**m-AAA protease-interacting protein 1, mitochondrial (Maip1), Rattus norvegicus [Q6AY04]**

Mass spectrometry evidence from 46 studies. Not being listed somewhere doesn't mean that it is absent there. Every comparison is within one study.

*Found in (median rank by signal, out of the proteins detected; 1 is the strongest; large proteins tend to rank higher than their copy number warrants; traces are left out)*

• heart | no. 1400 of 4300 (8 studies, middle half 1200 to 1700)
• left ventricle | no. 1900 of 5400 (1 study)
• cerebral cortex | no. 1800 of 3900 (1 study)
• cardiomyocytes | no. 1800 of 4000 (3 studies, 920 to 2400)
• heart left ventricle | no. 1700 of 3300 (4 studies, 740 to 1800)
• right ventricle | no. 2100 of 5300 (1 study)
• kidney tubules | no. 2300 of 5900 (1 study)
• kidney | no. 2300 of 5100 (5 studies, 1600 to 3000)
• liver | no. 1900 of 3500 (10 studies, middle half 1600 to 2100)
• atrial cardiomyocytes | no. 2200 of 4400 (1 study)
• hippocampus | no. 2800 of 6800 (4 studies, 2600 to 3900)
• brain | no. 2700 of 6100 (2 studies, 1200 to 4100)
• spermatids | no. 2300 of 4200 (1 study)
• frontal cortex | no. 2800 of 5800 (2 studies, 2100 to 3600)
• right atrium | no. 2900 of 5700 (1 study)
• left atrium | no. 2900 of 5600 (1 study)
• INS-1E cells | no. 3900 of 10000 (1 study)
• Sertoli cells | no. 2600 of 4400 (1 study)
• prostate | no. 2500 of 3900 (1 study)
• spermatocytes | no. 2600 of 4300 (1 study)
• lateral septum | no. 2500 of 3800 (1 study)
• submandibular gland | no. 2900 of 4700 (1 study)
• glomerulus | no. 3300 of 6200 (1 study)
• spinal cord | no. 3500 of 6200 (3 studies, 2500 to 3900)
• primitive heart tube | no. 3800 of 7100 (1 study)
• bone marrow mesenchymal stromal cells | no. 4100 of 7300 (1 study)
• heart primordium | no. 4100 of 7200 (1 study)

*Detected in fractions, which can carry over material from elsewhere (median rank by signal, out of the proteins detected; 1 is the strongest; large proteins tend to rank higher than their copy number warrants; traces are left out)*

• liver, microsomes | no. 1100 of 5400 (1 study)
• INS-1E cells, membranes | no. 2100 of 9300 (1 study)

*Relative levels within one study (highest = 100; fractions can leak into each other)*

• left ventricle 100, right ventricle 76, right atrium 38, left atrium 31
• fractions of INS-1E cells: membranes 100, whole 38, nucleus 19

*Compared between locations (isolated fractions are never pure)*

• Rattus norvegicus INS-1E cells | membrane fraction vs total lysate | 2x higher (n=3)
• Rattus norvegicus INS-1E cells | nucleus vs total lysate | 2.1x lower (n=3)
• heart tissue of rats | left atrium vs left ventricle | 2.6x lower (n=3)
• Rattus norvegicus | lung vs kidney | 6.3x lower (n=4)
• heart tissue of rats | right atrium vs right ventricle | 2x lower (n=3)
• Rattus norvegicus | skeletal muscle vs heart | 2.2x lower (n=8, technical repeats)
• Rattus norvegicus | testis vs kidney | 2.3x lower (n=4)